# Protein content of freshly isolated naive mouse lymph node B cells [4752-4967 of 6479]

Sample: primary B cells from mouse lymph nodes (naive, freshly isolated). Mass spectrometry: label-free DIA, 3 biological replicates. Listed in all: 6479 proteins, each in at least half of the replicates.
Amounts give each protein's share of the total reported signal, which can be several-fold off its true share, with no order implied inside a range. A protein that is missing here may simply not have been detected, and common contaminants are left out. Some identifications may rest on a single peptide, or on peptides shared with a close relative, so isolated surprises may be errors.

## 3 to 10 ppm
Abhd17a – Alpha/beta hydrolase domain-containing protein 17A
Adck1 – AarF domain-containing protein kinase 1
Adcy7 – Adenylate cyclase type 7
Alg11 – GDP-Man:Man(3)GlcNAc(2)-PP-Dol alpha-1,2-mannosyltransferase
Alkbh3 – Alpha-ketoglutarate-dependent dioxygenase alkB homolog 3
Ankrd54 – Ankyrin repeat domain-containing protein 54
Ap3s1 – AP-3 complex subunit sigma-1
Ap4b1 – AP-4 complex subunit beta-1
Apoe – Apolipoprotein E
Aptx – Aprataxin
Arfrp1 – ADP-ribosylation factor-related protein 1
Atg16l1 – Autophagy-related protein 16-1
Atpaf1 – ATP synthase mitochondrial F1 complex assembly factor 1
Atr – Serine/threonine-protein kinase ATR
Atxn2 – Ataxin-2
Baiap2 – BAR/IMD domain-containing adapter protein 2
Baz2b – Bromodomain adjacent to zinc finger domain protein 2B
Bcor – BCL-6 corepressor
Brms1 – Breast cancer metastasis-suppressor 1 homolog
C1galt1 – Glycoprotein-N-acetylgalactosamine 3-beta-galactosyltransferase 1
Camkk2 – Calcium/calmodulin-dependent protein kinase kinase 2
Casp9 – Caspase-9
Ccdc71 – Coiled-coil domain-containing protein 71
Ccr6 – C-C chemokine receptor type 6
Cdk8 – Cyclin-dependent kinase 8
Cfap36 – Cilia- and flagella-associated protein 36
Cfl2 – Cofilin-2
Cib1 – Calcium and integrin-binding protein 1
Clu – Clusterin
Commd8 – COMM domain-containing protein 8
Comtd1 – Catechol O-methyltransferase domain-containing protein 1
Cxcr5 – C-X-C chemokine receptor type 5
Cyp51a1 – Lanosterol 14-alpha demethylase
Dctn6 – Dynactin subunit 6
Ddx19b – Q8R3RNA helicase
Dnajc19 – Mitochondrial import inner membrane translocase subunit TIM14
Dnmt3a – DNA (cytosine-5)-methyltransferase 3A
Dvl2 – Segment polarity protein dishevelled homolog DVL-2
Eef1akmt2 – EEF1A lysine methyltransferase 2
Ehhadh – Peroxisomal bifunctional enzyme
Emc10 – ER membrane protein complex subunit 10
Erg28 – Ergosterol biosynthetic protein 28 homolog
Eri3 – ERI1 exoribonuclease 3
Ess2 – Splicing factor ESS-2 homolog
Etv3 – ETS translocation variant 3
Fam104a – A2A6Family with sequence similarity 104, member A
Fam3a – Protein FAM3A
Flot1 – Flotillin-1
Foxk2 – Forkhead box protein K2
Gaa – Lysosomal alpha-glucosidase
Gadd45gip1 – Large ribosomal subunit protein mL64
Gatad1 – GATA zinc finger domain-containing protein 1
Gba1 – Lysosomal acid glucosylceramidase
Gclm – Glutamate--cysteine ligase regulatory subunit
Gid8 – Glucose-induced degradation protein 8 homolog
Gimap6 – GTPase IMAP family member 6
Golga7 – Golgin subfamily A member 7
Gtf2a2 – Transcription initiation factor IIA subunit 2
Gtpbp8 – GTP-binding protein 8
H2bc3 – Histone H2B type 1-B
H6pd – GDH/6PGL endoplasmic bifunctional protein
Haus1 – HAUS augmin-like complex subunit 1
Hbs1l – HBS1-like protein
Hdac6 – Protein deacetylase HDAC6
Hif1an – Hypoxia-inducible factor 1-alpha inhibitor
Hint3 – Adenosine 5'-monophosphoramidase HINT3
Hmces – Abasic site processing protein HMCES
Hmgcs1 – Hydroxymethylglutaryl-CoA synthase, cytoplasmic
Hmgn3 – High mobility group nucleosome-binding domain-containing protein 3
Hps6 – BLOC-2 complex member HPS6
Il21r – Interleukin-21 receptor
Jmjd7 – Bifunctional peptidase and (3S)-lysyl hydroxylase Jmjd7
Kdm4a – Lysine-specific demethylase 4A
Kiaa2013 – Uncharacterized protein KIAA2013
Kidins220 – A0A1Y7Kinase D-interacting substrate 220
Kif1b – Kinesin-like protein KIF1B
Kif3b – Kinesin-like protein KIF3B
Klhdc4 – Kelch domain-containing protein 4
Krtcap2 – Dolichyl-diphosphooligosaccharide--protein glycosyltransferase subunit KCP2
Lcmt1 – A0A0U1Leucine carboxyl methyltransferase 1
Lias – Lipoyl synthase, mitochondrial
Lman2l – VIP36-like protein
Lnpk – Endoplasmic reticulum junction formation protein lunapark
Lrrc41 – Leucine-rich repeat-containing protein 41
Ltb – Lymphotoxin-beta
Lum – Lumican
Mad2l1bp – MAD2L1-binding protein
Maf1 – Repressor of RNA polymerase III transcription MAF1 homolog
Map1lc3b – Microtubule-associated protein 1 light chain 3 beta
Map3k4 – Mitogen-activated protein kinase kinase kinase 4
Mast3 – Microtubule-associated serine/threonine-protein kinase 3
Med13 – Mediator of RNA polymerase II transcription subunit 13
Med19 – Mediator of RNA polymerase II transcription subunit 19
Med25 – Mediator of RNA polymerase II transcription subunit 25
Mgat2 – Alpha-1,6-mannosyl-glycoprotein 2-beta-N-acetylglucosaminyltransferase
Mgst3 – Glutathione S-transferase 3, mitochondrial
Micos10 – MICOS complex subunit Mic10
Mitd1 – MIT domain-containing protein 1
Mkln1 – Muskelin
Mknk1 – MAP kinase-interacting serine/threonine-protein kinase 1
Mllt1 – Q8Leukemia-associated protein MLLT1
Morf4l2 – Mortality factor 4-like protein 2
Mrfap1 – MORF4 family-associated protein 1
Mrpl30 – Large ribosomal subunit protein uL30m
Mrpl40 – Large ribosomal subunit protein mL40
Mrps17 – Small ribosomal subunit protein uS17m
Mrtfb – Myocardin-related transcription factor B
Msto1 – Protein misato homolog 1
Mt-Cyb – Cytochrome b
Mtf2 – Metal-response element-binding transcription factor 2
Mvb12a – Multivesicular body subunit 12A
Naa16 – N-alpha-acetyltransferase 16, NatA auxiliary subunit
Ncapd2 – Condensin complex subunit 1
Ndufaf1 – Complex I intermediate-associated protein 30, mitochondrial
Nepro – Nucleolus and neural progenitor protein
Nptn – Neuroplastin
Nudt14 – Uridine diphosphate glucose pyrophosphatase NUDT14
Nudt8 – Mitochondrial coenzyme A diphosphatase NUDT8
Nudt9 – ADP-ribose pyrophosphatase, mitochondrial
Ofd1 – Centriole and centriolar satellite protein OFD1
Orc2 – Origin recognition complex subunit 2
Orc4 – Origin recognition complex subunit 4
Orc5 – Origin recognition complex subunit 5
P01636 – Ig kappa chain V-V region MOPC 149
P01648 – Ig kappa chain V-V region HP 91A3
Pbx2 – Pre-B-cell leukemia transcription factor 2
Pcmtd1 – Protein-L-isoaspartate O-methyltransferase domain-containing protein 1
Pcp4 – Calmodulin regulator protein PCP4
Pctp – Phosphatidylcholine transfer protein
Pecr – Peroxisomal trans-2-enoyl-CoA reductase
Pelo – Protein pelota homolog
Pex11b – Peroxisomal membrane protein 11B
Pfn3 – Profilin-3
Pik3ca – Phosphatidylinositol 4,5-bisphosphate 3-kinase catalytic subunit alpha isoform
Pld3 – 5'-3' exonuclease PLD3
Plg – Plasminogen
Pnisr – Arginine/serine-rich protein PNISR
Polm – DNA-directed DNA/RNA polymerase mu
Polr1h – DNA-directed RNA polymerase I subunit RPA12
Polr2j – DNA-directed RNA polymerase II subunit RPB11
Ptp4a3 – Protein tyrosine phosphatase type IVA 3
Pxdc1 – PX domain-containing protein 1
Q3UE31 – Uncharacterized protein KIAA0930 homolog
Rab27a – Ras-related protein Rab-27A
Rb1 – Retinoblastoma-associated protein
Rbks – Ribokinase
Rflnb – Refilin-B
Rhbdf2 – Inactive rhomboid protein 2
Rnaset2a/Rnaset2b – Ribonuclease T2-A
Rnf214 – RING finger protein 214
Samsn1 – SAM domain-containing protein SAMSN-1
Sap30 – Histone deacetylase complex subunit SAP30
Scaf1 – Splicing factor, arginine/serine-rich 19
Scarb2 – Lysosome membrane protein 2
Scd1 – Acyl-CoA desaturase 1
Sec24a – Protein transport protein Sec24A
Secisbp2 – Selenocysteine insertion sequence-binding protein 2
Setd7 – Histone-lysine N-methyltransferase SETD7
Sgk3 – Serine/threonine-protein kinase Sgk3
Sinhcaf – SIN3-HDAC complex-associated factor
Slc25a46 – Mitochondrial outer membrane protein SLC25A46
Slc25a53 – A2Solute carrier family 25, member 53
Slc2a1 – Solute carrier family 2, facilitated glucose transporter member 1
Slc4a7 – Sodium bicarbonate cotransporter 3
Slfn2 – Schlafen family member 2
Snap47 – Synaptosomal-associated protein 47
Stard3 – StAR-related lipid transfer protein 3
Stau1 – Double-stranded RNA-binding protein Staufen homolog 1
Tab2 – TGF-beta-activated kinase 1 and MAP3K7-binding protein 2
Tada3 – Transcriptional adapter 3
Tatdn1 – Deoxyribonuclease TATDN1
Tbc1d14 – TBC1 domain family member 14
Tcf25 – Ribosome quality control complex subunit TCF25
Tgfbi – Transforming growth factor-beta-induced protein ig-h3
Tgfbrap1 – Transforming growth factor-beta receptor-associated protein 1
Tlk1 – Serine/threonine-protein kinase tousled-like 1
Tm6sf1 – Transmembrane 6 superfamily member 1
Tmem63a – Mechanosensitive cation channel TMEM63A
Tnfrsf13c – Tumor necrosis factor receptor superfamily member 13C
Topbp1 – DNA topoisomerase 2-binding protein 1
Traf3ip2 – E3 ubiquitin ligase TRAF3IP2
Trafd1 – TRAF-type zinc finger domain-containing protein 1
Trim12a – Tripartite motif-containing protein 12A
Trim26 – Tripartite motif-containing protein 26
Trip4 – Activating signal cointegrator 1
Trit1 – tRNA dimethylallyltransferase
Trmu – Mitochondrial tRNA-specific 2-thiouridylase 1
Tspan31 – Tetraspanin-31
Ttyh3 – Protein tweety homolog 3
Uap1 – UDP-N-acetylhexosamine pyrophosphorylase
Uck2 – Uridine-cytidine kinase 2
Uri1 – Unconventional prefoldin RPB5 interactor
Usp36 – Ubiquitin carboxyl-terminal hydrolase 36
Usp38 – Ubiquitin carboxyl-terminal hydrolase 38
Vma12 – Vacuolar ATPase assembly protein VMA12
Vma21 – Vacuolar ATPase assembly integral membrane protein Vma21
Vmp1 – Vacuole membrane protein 1
Vps37a – Vacuolar protein sorting-associated protein 37A
Wbp4 – WW domain-binding protein 4
Wdhd1 – WD repeat and HMG-box DNA-binding protein 1
Wdr45 – WD repeat domain phosphoinositide-interacting protein 4
Wdr45b – WD repeat domain phosphoinositide-interacting protein 3
Wrap53 – Telomerase Cajal body protein 1
Xaf1 – XIAP-associated factor 1
Yipf4 – Protein YIPF4
Zbtb33 – Transcriptional regulator Kaiso
Zc3h3 – Zinc finger CCCH domain-containing protein 3
Zc3h7a – E9Zinc finger CCCH type containing 7 A
Zfp809 – Zinc finger protein 809
Zfyve1 – Zinc finger FYVE domain-containing protein 1
Znf263 – Zinc finger protein 263
Znf280c – Zinc finger protein 280C
Znf346 – Zinc finger protein 346
Znf598 – E3 ubiquitin-protein ligase ZNF598
Znf668 – Zinc finger protein 668
Znf746 – Zinc finger protein 746